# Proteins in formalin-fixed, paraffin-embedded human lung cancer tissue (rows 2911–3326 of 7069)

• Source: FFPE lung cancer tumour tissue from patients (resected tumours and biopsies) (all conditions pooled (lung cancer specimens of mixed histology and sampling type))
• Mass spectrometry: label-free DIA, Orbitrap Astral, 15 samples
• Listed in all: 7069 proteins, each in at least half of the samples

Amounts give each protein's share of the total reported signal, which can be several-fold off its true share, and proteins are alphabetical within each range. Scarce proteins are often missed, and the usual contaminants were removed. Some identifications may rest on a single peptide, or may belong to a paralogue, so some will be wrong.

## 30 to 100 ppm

| gene name | protein name |
| --- | --- |
| ABCB8 | Mitochondrial potassium channel ATP-binding subunit |
| ABCF1 | ATP-binding cassette sub-family F member 1 |
| ABHD15 | Protein ABHD15 |
| ACP3 | Prostatic acid phosphatase |
| ACTL6A | Actin-like protein 6A |
| ADAM9 | Disintegrin and metalloproteinase domain-containing protein 9 |
| ADAMTSL1 | ADAMTS-like protein 1 |
| AFM | Afamin |
| AGFG1 | Arf-GAP domain and FG repeat-containing protein 1 |
| AGFG2 | Arf-GAP domain and FG repeat-containing protein 2 |
| AHCYL2 | Adenosylhomocysteinase 3 |
| AK4 | Adenylate kinase 4, mitochondrial |
| ALG2 | Alpha-1,3/1,6-mannosyltransferase ALG2 |
| ALG5 | Dolichyl-phosphate beta-glucosyltransferase |
| ANKFY1 | Rabankyrin-5 |
| ANO10 | Anoctamin-10 |
| APOBEC3G | DNA dC->dU-editing enzyme APOBEC-3G |
| ARFGAP1 | ADP-ribosylation factor GTPase-activating protein 1 |
| ARFGAP2 | ADP-ribosylation factor GTPase-activating protein 2 |
| ARHGAP17 | Rho GTPase-activating protein 17 |
| ARHGAP24 | Rho GTPase-activating protein 24 |
| ARL2 | ADP-ribosylation factor-like protein 2 |
| ARMT1 | Damage-control phosphatase ARMT1 |
| ATL2 | Atlastin-2 |
| ATOX1 | Copper transport protein ATOX1 |
| ATP5MK | ATP synthase F(0) complex subunit k, mitochondrial |
| ATRN | Attractin |
| B3GAT3 | Galactosylgalactosylxylosylprotein 3-beta-glucuronosyltransferase 3 |
| BAK1 | Bcl-2 homologous antagonist/killer |
| BMP3 | Bone morphogenetic protein 3 |
| BPHL | Serine hydrolase BPHL |
| BRD8 | Bromodomain-containing protein 8 |
| C11orf98 | Uncharacterized protein C11orf98 |
| C15orf48 | chromosome 15 open reading frame 48 |
| C17orf49 | chromosome 17 open reading frame 49 |
| C19orf53 | Leydig cell tumor 10 kDa protein homolog |
| C5 | Complement C5 |
| C8orf82 | UPF0598 protein C8orf82 |
| C9orf64 | chromosome 9 open reading frame 64 |
| CAMSAP2 | Calmodulin-regulated spectrin-associated protein 2 |
| CAPN7 | Calpain-7 |
| CARM1 | Histone-arginine methyltransferase CARM1 |
| CASP3 | Caspase-3 |
| CBX5 | Chromobox protein homolog 5 |
| CCAR1 | Cell division cycle and apoptosis regulator protein 1 |
| CD68 | Macrosialin |
| CDC37L1 | Hsp90 co-chaperone Cdc37-like 1 |
| CDC42BPB | Serine/threonine-protein kinase MRCK beta |
| CDC42EP5 | Cdc42 effector protein 5 |
| CDS2 | Phosphatidate cytidylyltransferase 2 |
| CEPT1 | Choline/ethanolaminephosphotransferase 1 |
| CHP1 | Calcineurin B homologous protein 1 |
| CIAPIN1 | Anamorsin |
| CIB1 | Calcium and integrin-binding protein 1 |
| CLCC1 | Chloride channel CLIC-like protein 1 |
| CLDN3 | Claudin-3 |
| CLIC2 | Chloride intracellular channel protein 2 |
| CLYBL | Citramalyl-CoA lyase, mitochondrial |
| CMA1 | Chymase |
| CMAS | N-acylneuraminate cytidylyltransferase |
| CMPK2 | UMP-CMP kinase 2, mitochondrial |
| COG8 | Conserved oligomeric Golgi complex subunit 8 |
| COL15A1 | Collagen alpha-1(XV) chain |
| COX7C | Cytochrome c oxidase subunit 7C, mitochondrial |
| CPM | Carboxypeptidase M |
| CTSE | Cathepsin E |
| CTSF | Cathepsin F |
| CUL9 | Cullin-9 |
| CYFIP2 | Cytoplasmic FMR1-interacting protein 2 |
| CYGB | Cytoglobin |
| CYP20A1 | Cytochrome P450 20A1 |
| D2HGDH | D-2-hydroxyglutarate dehydrogenase, mitochondrial |
| DAP3 | Small ribosomal subunit protein mS29 |
| DCUN1D3 | DCN1-like protein 3 |
| DDI2 | Protein DDI1 homolog 2 |
| DDX42 | ATP-dependent RNA helicase DDX42 |
| DDX47 | Probable ATP-dependent RNA helicase DDX47 |
| DDX56 | Probable ATP-dependent RNA helicase DDX56 |
| DENND10 | DENN domain-containing protein 10 |
| DENND4C | DENN domain-containing protein 4C |
| DENR | Density-regulated protein |
| DHCR7 | 7-dehydrocholesterol reductase |
| DHRS1 | Dehydrogenase/reductase SDR family member 1 |
| DHX38 | Pre-mRNA-splicing factor ATP-dependent RNA helicase PRP16 |
| DIDO1 | Death-inducer obliterator 1 |
| DMXL1 | DmX-like protein 1 |
| DNAJC10 | DnaJ homolog subfamily C member 10 |
| DNAJC11 | DnaJ homolog subfamily C member 11 |
| DNAJC16 | DnaJ homolog subfamily C member 16 |
| DPM3 | Dolichol-phosphate mannosyltransferase subunit 3 |
| DTNA | Dystrobrevin alpha |
| EEA1 | Early endosome antigen 1 |
| EEF1A2 | Elongation factor 1-alpha 2 |
| EIF5A2 | Eukaryotic translation initiation factor 5A-2 |
| ELP2 | Elongator complex protein 2 |
| ELP3 | Elongator complex protein 3 |
| EMC10 | ER membrane protein complex subunit 10 |
| EMC2 | ER membrane protein complex subunit 2 |
| EMC7 | Endoplasmic reticulum membrane protein complex subunit 7 |
| ENOPH1 | Enolase-phosphatase E1 |
| EP300 | Histone acetyltransferase p300 |
| EPN1 | Epsin-1 |
| EPS15 | Epidermal growth factor receptor substrate 15 |
| ERGIC3 | Endoplasmic reticulum-Golgi intermediate compartment protein 3 |
| ERI3 | ERI1 exoribonuclease 3 |
| ERLIN1 | Erlin-1 |
| ERMP1 | Endoplasmic reticulum metallopeptidase 1 |
| FADD | FAS-associated death domain protein |
| FAHD2A | Oxaloacetate tautomerase FAHD2A, mitochondrial |
| FAM136A | Protein FAM136A |
| FAM3D | Protein FAM3D |
| FCGR3A | Low affinity immunoglobulin gamma Fc region receptor III-A |
| FCHO2 | F-BAR domain only protein 2 |
| FGFR1OP2 | FGFR1 oncogene partner 2 |
| FHIP2A | FHF complex subunit HOOK interacting protein 2A |
| FHL3 | Four and a half LIM domains protein 3 |
| GATM | Glycine amidinotransferase, mitochondrial |
| GIT2 | ARF GTPase-activating protein GIT2 |
| GLA | Alpha-galactosidase A |
| GNAQ | Guanine nucleotide-binding protein G(q) subunit alpha |
| GOSR1 | Golgi SNAP receptor complex member 1 |
| GPATCH8 | G patch domain-containing protein 8 |
| GSTT1 | Glutathione S-transferase theta-1 |
| H6PD | GDH/6PGL endoplasmic bifunctional protein |
| HAX1 | HCLS1-associated protein X-1 |
| HBE1 | Hemoglobin subunit epsilon |
| HEXIM1 | Protein HEXIM1 |
| HGS | Hepatocyte growth factor-regulated tyrosine kinase substrate |
| HMOX1 | Heme oxygenase 1 |
| HNMT | Histamine N-methyltransferase |
| HSPH1 | Heat shock protein 105 kDa |
| IGFBP5 | Insulin-like growth factor-binding protein 5 |
| IGHV1-2 | Immunoglobulin heavy variable 1-2 |
| IKBKE | Inhibitor of nuclear factor kappa-B kinase subunit epsilon |
| IL16 | Pro-interleukin-16 |
| ILVBL | 2-hydroxyacyl-CoA lyase 2 |
| IMPA1 | Inositol monophosphatase 1 |
| IMPDH1 | Inosine-5'-monophosphate dehydrogenase 1 |
| ING4 | Inhibitor of growth protein 4 |
| INTS13 | Integrator complex subunit 13 |
| IRF3 | Interferon regulatory factor 3 |
| ITFG2 | KICSTOR complex protein ITFG2 |
| ITPRID2 | Protein ITPRID2 |
| KATNB1 | Katanin p80 WD40 repeat-containing subunit B1 |
| KIF13B | Kinesin-like protein KIF13B |
| KTN1 | Kinectin |
| LACTB | Serine beta-lactamase-like protein LACTB, mitochondrial |
| LAGE3 | EKC/KEOPS complex subunit LAGE3 |
| LAS1L | Ribosomal biogenesis protein LAS1L |
| LIMD2 | LIM domain-containing protein 2 |
| LPCAT2 | Lysophosphatidylcholine acyltransferase 2 |
| LSM7 | U6 snRNA-associated Sm-like protein LSm7 |
| LSS | Lanosterol synthase |
| MAN2B1 | Lysosomal alpha-mannosidase |
| MAP7D2 | MAP7 domain-containing protein 2 |
| MAPRE2 | Microtubule-associated protein RP/EB family member 2 |
| MBOAT7 | Membrane-bound acylglycerophosphatidylinositol O-acyltransferase MBOAT7 |
| MCM6 | DNA replication licensing factor MCM6 |
| MECR | Enoyl-[acyl-carrier-protein] reductase, mitochondrial |
| METAP2 | Methionine aminopeptidase 2 |
| MIA3 | Transport and Golgi organization protein 1 homolog |
| MMP28 | Matrix metalloproteinase-28 |
| MMP9 | Matrix metalloproteinase-9 |
| MON1A | Vacuolar fusion protein MON1 homolog A |
| MPC1 | Mitochondrial pyruvate carrier 1 |
| MROH1 | Maestro heat-like repeat-containing protein family member 1 |
| MRPL3 | Large ribosomal subunit protein uL3m |
| MRPL53 | Large ribosomal subunit protein mL53 |
| MRPS18A | Large ribosomal subunit protein mL66 |
| MRPS22 | Small ribosomal subunit protein mS22 |
| MRPS24 | Small ribosomal subunit protein uS3m |
| MRPS31 | Small ribosomal subunit protein mS31 |
| MRPS6 | Small ribosomal subunit protein bS6m |
| MT-ND4 | NADH-ubiquinone oxidoreductase chain 4 |
| MTRR | Methionine synthase reductase |
| MTX3 | Metaxin-3 |
| MUC5AC | Mucin-5AC |
| MYCBP2 | E3 ubiquitin-protein ligase MYCBP2 |
| MYEF2 | Myelin expression factor 2 |
| NAPG | Gamma-soluble NSF attachment protein |
| NCKAP1L | Nck-associated protein 1-like |
| NCOR2 | Nuclear receptor corepressor 2 |
| NDUFAF2 | NADH dehydrogenase [ubiquinone] 1 alpha subcomplex assembly factor 2 |
| NDUFAF4 | NADH dehydrogenase [ubiquinone] 1 alpha subcomplex assembly factor 4 |
| NDUFAF6 | NADH dehydrogenase (ubiquinone) complex I, assembly factor 6 |
| NELFB | Negative elongation factor B |
| NELFCD | Negative elongation factor C/D |
| NFS1 | Cysteine desulfurase |
| NHSL2 | NHS-like protein 2 |
| NOL11 | Nucleolar protein 11 |
| NOLC1 | Nucleolar and coiled-body phosphoprotein 1 |
| NOP2 | 28S rRNA (cytosine(4447)-C(5))-methyltransferase |
| NOSIP | Nitric oxide synthase-interacting protein |
| NPC1 | NPC intracellular cholesterol transporter 1 |
| NPM3 | Nucleoplasmin-3 |
| NSDHL | Sterol-4-alpha-carboxylate 3-dehydrogenase, decarboxylating |
| NT5C3A | Cytosolic 5'-nucleotidase 3A |
| NUDT12 | NAD-capped RNA hydrolase NUDT12 |
| NUP205 | Nuclear pore complex protein Nup205 |
| OCLN | Occludin |
| ODR4 | Protein odr-4 homolog |
| P4HA1 | Prolyl 4-hydroxylase subunit alpha-1 |
| PAFAH1B2 | Platelet-activating factor acetylhydrolase IB subunit alpha2 |
| PAIP1 | Polyadenylate-binding protein-interacting protein 1 |
| PALS1 | Protein PALS1 |
| PARVG | Gamma-parvin |
| PAWR | PRKC apoptosis WT1 regulator protein |
| PBXIP1 | Pre-B-cell leukemia transcription factor-interacting protein 1 |
| PCM1 | Pericentriolar material 1 protein |
| PDF | Peptide deformylase, mitochondrial |
| PES1 | Pescadillo homolog |
| PFDN4 | Prefoldin subunit 4 |
| PFDN5 | Prefoldin subunit 5 |
| PGM2L1 | Glucose 1,6-bisphosphate synthase |
| PGP | Glycerol-3-phosphate phosphatase |
| PHACTR2 | Phosphatase and actin regulator 2 |
| PHIP | PH-interacting protein |
| PIN4 | Peptidyl-prolyl cis-trans isomerase NIMA-interacting 4 |
| PIP4K2A | Phosphatidylinositol 5-phosphate 4-kinase type-2 alpha |
| PLEKHF2 | Pleckstrin homology domain-containing family F member 2 |
| PLEKHM2 | Pleckstrin homology domain-containing family M member 2 |
| PLGRKT | Plasminogen receptor (KT) |
| PLOD3 | Multifunctional procollagen lysine hydroxylase and glycosyltransferase LH3 |
| PLRG1 | Pleiotropic regulator 1 |
| PLS1 | Plastin-1 |
| PMPCB | Mitochondrial-processing peptidase subunit beta |
| PNPLA4 | Patatin-like phospholipase domain-containing protein 4 |
| POGLUT3 | Protein O-glucosyltransferase 3 |
| POLB | DNA polymerase beta |
| POLDIP3 | Polymerase delta-interacting protein 3 |
| POLE3 | DNA polymerase epsilon subunit 3 |
| POLR2B | DNA-directed RNA polymerase II subunit RPB2 |
| PON3 | Serum paraoxonase/lactonase 3 |
| PPP1R14A | Protein phosphatase 1 regulatory subunit 14A |
| PPP1R2 | Protein phosphatase inhibitor 2 |
| PRAF2 | PRA1 family protein 2 |
| PRPF3 | U4/U6 small nuclear ribonucleoprotein Prp3 |
| PTGIS | Prostacyclin synthase |
| PTK2 | Focal adhesion kinase 1 |
| PUM3 | Pumilio homolog 3 |
| PXDN | Peroxidasin homolog |
| QRICH1 | Transcriptional regulator QRICH1 |
| RANBP3 | Ran-binding protein 3 |
| RASA1 | Ras GTPase-activating protein 1 |
| RAVER1 | Ribonucleoprotein PTB-binding 1 |
| RBFOX2 | RNA binding protein fox-1 homolog 2 |
| RBM15B | Putative RNA-binding protein 15B |
| RBM17 | Splicing factor 45 |
| RBM6 | RNA-binding protein 6 |
| RBPMS | RNA-binding protein with multiple splicing |
| RCN3 | Reticulocalbin-3 |
| RECK | Reversion-inducing cysteine-rich protein with Kazal motifs |
| RGS3 | Regulator of G-protein signaling 3 |
| RINT1 | RAD50-interacting protein 1 |
| RMDN1 | Regulator of microtubule dynamics protein 1 |
| RMDN3 | Regulator of microtubule dynamics protein 3 |
| RNF40 | E3 ubiquitin-protein ligase BRE1B |
| RPL26L1 | Ribosomal protein uL24-like |
| RPS29 | Small ribosomal subunit protein uS14 |
| RUNX1 | Runt-related transcription factor 1 |
| SDC1 | Syndecan-1 |
| SDF4 | 45 kDa calcium-binding protein |
| SDR39U1 | Epimerase family protein SDR39U1 |
| SEC23IP | SEC23-interacting protein |
| SEH1L | Nucleoporin SEH1 |
| SELENOM | Selenoprotein M |
| SELPLG | P-selectin glycoprotein ligand 1 |
| SEPTIN10 | Septin-10 |
| SFTPD | Pulmonary surfactant-associated protein D |
| SLC27A3 | Long-chain fatty acid transport protein 3 |
| SLC39A7 | Zinc transporter SLC39A7 |
| SLFN11 | Schlafen family member 11 |
| SMAD4 | Mothers against decapentaplegic homolog 4 |
| SMARCA5 | SWI/SNF-related matrix-associated actin-dependent regulator of chromatin subfamily A member 5 |
| SMDT1 | Essential MCU regulator, mitochondrial |
| SMG8 | Nonsense-mediated mRNA decay factor SMG8 |
| SMNDC1 | Survival of motor neuron-related-splicing factor 30 |
| SMPD4 | Sphingomyelin phosphodiesterase 4 |
| SNRPF | Small nuclear ribonucleoprotein F |
| SORBS3 | Vinexin |
| SPINT1 | Kunitz-type protease inhibitor 1 |
| SRPK1 | SRSF protein kinase 1 |
| SRRM1 | Serine/arginine repetitive matrix protein 1 |
| ST3GAL1 | CMP-N-acetylneuraminate-beta-galactosamide-alpha-2,3-sialyltransferase 1 |
| STAG2 | Cohesin subunit SA-2 |
| STAM | Signal transducing adapter molecule 1 |
| STK4 | Serine/threonine-protein kinase 4 |
| STX5 | Syntaxin-5 |
| STXBP3 | Syntaxin-binding protein 3 |
| SYNJ2BP | Synaptojanin-2-binding protein |
| TAF12 | Transcription initiation factor TFIID subunit 12 |
| TANC1 | Protein TANC1 |
| TARBP2 | RISC-loading complex subunit TARBP2 |
| TBL2 | Transducin beta-like protein 2 |
| TCERG1 | Transcription elongation regulator 1 |
| TEX10 | Testis-expressed protein 10 |
| THEM6 | Protein THEM6 |
| TK2 | Thymidine kinase 2, mitochondrial |
| TMEM126A | Transmembrane protein 126A |
| TMEM163 | Transmembrane protein 163 |
| TMEM179B | Transmembrane protein 179B |
| TMEM30A | Cell cycle control protein 50A |
| TMEM63A | Mechanosensitive cation channel TMEM63A |
| TMUB1 | Transmembrane and ubiquitin-like domain-containing protein 1 |
| TMX3 | Protein disulfide-isomerase TMX3 |
| TNFSF10 | Tumor necrosis factor ligand superfamily member 10 |
| TOMM34 | Mitochondrial import receptor subunit TOM34 |
| TOMM5 | Mitochondrial import receptor subunit TOM5 homolog |
| TOP2A | DNA topoisomerase 2-alpha |
| TP53RK | EKC/KEOPS complex subunit TP53RK |
| TPP2 | Tripeptidyl-peptidase 2 |
| TRAPPC5 | Trafficking protein particle complex subunit 5 |
| TRIM56 | E3 ubiquitin-protein ligase TRIM56 |
| TRIR | Telomerase RNA component interacting RNase |
| TRMT112 | Multifunctional methyltransferase subunit TRM112-like protein |
| TSFM | Elongation factor Ts, mitochondrial |
| TTN | Titin |
| TXNRD2 | Thioredoxin reductase 2, mitochondrial |
| UBA3 | NEDD8-activating enzyme E1 catalytic subunit |
| UBAP2L | Ubiquitin-associated protein 2-like |
| UBE2Z | Ubiquitin-conjugating enzyme E2 Z |
| UCHL1 | Ubiquitin carboxyl-terminal hydrolase isozyme L1 |
| UCHL3 | Ubiquitin carboxyl-terminal hydrolase isozyme L3 |
| UCHL5 | Ubiquitin carboxyl-terminal hydrolase isozyme L5 |
| UMPS | Uridine 5'-monophosphate synthase |
| UNC45A | Protein unc-45 homolog A |
| UNC93B1 | Protein unc-93 homolog B1 |
| UPF1 | Regulator of nonsense transcripts 1 |
| UPF2 | Regulator of nonsense transcripts 2 |
| URB1 | Nucleolar pre-ribosomal-associated protein 1 |
| VAMP3 | Vesicle-associated membrane protein 3 |
| VAMP5 | Vesicle-associated membrane protein 5 |
| VCAM1 | Vascular cell adhesion protein 1 |
| VPS36 | Vacuolar protein-sorting-associated protein 36 |
| WDR77 | Methylosome protein WDR77 |
| WFS1 | Wolframin |
| WIPI2 | WD repeat domain phosphoinositide-interacting protein 2 |
| YLPM1 | YLP motif-containing protein 1 |
| ZC3H14 | Zinc finger CCCH domain-containing protein 14 |
| ZC3H15 | Zinc finger CCCH domain-containing protein 15 |
| ZC3H18 | Zinc finger CCCH domain-containing protein 18 |
| ZMPSTE24 | CAAX prenyl protease 1 homolog |

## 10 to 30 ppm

| gene | protein name |
| --- | --- |
| ACSS1 | Acetyl-coenzyme A synthetase 2-like, mitochondrial |
| ADPRS | ADP-ribosylhydrolase ARH3 |
| ANKRD44 | Serine/threonine-protein phosphatase 6 regulatory ankyrin repeat subunit B |
| ARHGEF1 | Rho guanine nucleotide exchange factor 1 |
| BLOC1S4 | Biogenesis of lysosome-related organelles complex 1 subunit 4 |
| CBFB | Core-binding factor subunit beta |
| CDK13 | Cyclin-dependent kinase 13 |
| CEACAM8 | Cell adhesion molecule CEACAM8 |
| COPS8 | COP9 signalosome complex subunit 8 |
| CPN1 | Carboxypeptidase N catalytic chain |
| CPSF2 | Cleavage and polyadenylation specificity factor subunit 2 |
| DAAM1 | Disheveled-associated activator of morphogenesis 1 |
| DCAKD | Dephospho-CoA kinase domain-containing protein |
| DERL1 | Derlin-1 |
| DR1 | Protein Dr1 |
| EMC8 | ER membrane protein complex subunit 8 |
| F9 | Coagulation factor IX |
| FAM114A1 | Protein NOXP20 |
| FBXO2 | F-box only protein 2 |
| GABARAPL1 | Gamma-aminobutyric acid receptor-associated protein-like 1 |
| GALNT3 | Polypeptide N-acetylgalactosaminyltransferase 3 |
| GAN | Gigaxonin |
| GJA1 | Gap junction alpha-1 protein |
| GUK1 | Guanylate kinase |
| IGLV7-46 | Immunoglobulin lambda variable 7-46 |
| INTS6L | Integrator complex subunit 6-like |
| IRAG1 | Inositol 1,4,5-triphosphate receptor associated 1 |
| ITGB5 | Integrin beta-5 |
| ITIH3 | Inter-alpha-trypsin inhibitor heavy chain H3 |
| KLC4 | Kinesin light chain 4 |
| LFNG | Beta-1,3-N-acetylglucosaminyltransferase lunatic fringe |
| LITAF | Lipopolysaccharide-induced tumor necrosis factor-alpha factor |
| MARCHF5 | E3 ubiquitin-protein ligase MARCHF5 |
| MDP1 | Magnesium-dependent phosphatase 1 |
| MLYCD | Malonyl-CoA decarboxylase, mitochondrial |
| MRPL17 | Large ribosomal subunit protein bL17m |
| MYG1 | MYG1 exonuclease |
| NECAP2 | Adaptin ear-binding coat-associated protein 2 |
| OGT | UDP-N-acetylglucosamine--peptide N-acetylglucosaminyltransferase 110 kDa subunit |
| OPA1 | Dynamin-like GTPase OPA1, mitochondrial |
| ORC5 | Origin recognition complex subunit 5 |
| PACSIN3 | Protein kinase C and casein kinase substrate in neurons protein 3 |
| PBDC1 | Protein PBDC1 |
| PCYOX1L | Prenylcysteine oxidase 1-like |
| PFAS | Phosphoribosylformylglycinamidine synthase |
| PI4KA | Phosphatidylinositol 4-kinase alpha |
| PKLR | Pyruvate kinase PKLR |
| PLCG1 | 1-phosphatidylinositol 4,5-bisphosphate phosphodiesterase gamma-1 |
| PLEKHA5 | Pleckstrin homology domain-containing family A member 5 |
| POMGNT1 | Protein O-linked-mannose beta-1,2-N-acetylglucosaminyltransferase 1 |
| PREB | Guanine nucleotide-exchange factor SEC12 |
| PRMT5 | Protein arginine N-methyltransferase 5 |
| PTPRG | Receptor-type tyrosine-protein phosphatase gamma |
| PTRH2 | Peptidyl-tRNA hydrolase 2, mitochondrial |
| RAB43 | Ras-related protein Rab-43 |
| RBP1 | Retinol-binding protein 1 |
| RPF2 | Ribosome production factor 2 homolog |
| RREB1 | Ras-responsive element-binding protein 1 |
| RRP9 | U3 small nucleolar RNA-interacting protein 2 |
| SLC35A4 | solute carrier family 35 member A4 |
| SMC3 | Structural maintenance of chromosomes protein 3 |
| SNX18 | Sorting nexin-18 |
| STRN3 | Striatin-3 |
| SURF1 | Surfeit locus protein 1 |
| TBC1D17 | TBC1 domain family member 17 |
| TBCD | Tubulin-specific chaperone D |
| THOC3 | THO complex subunit 3 |
| TMEM245 | Transmembrane protein 245 |
| TMEM87A | Transmembrane protein 87A |
| TPPP | Tubulin polymerization-promoting protein |
| TTC9 | Tetratricopeptide repeat protein 9A |
| TUBB1 | Tubulin beta-1 chain |
| WDR37 | WD repeat-containing protein 37 |
| ZFAND1 | AN1-type zinc finger protein 1 |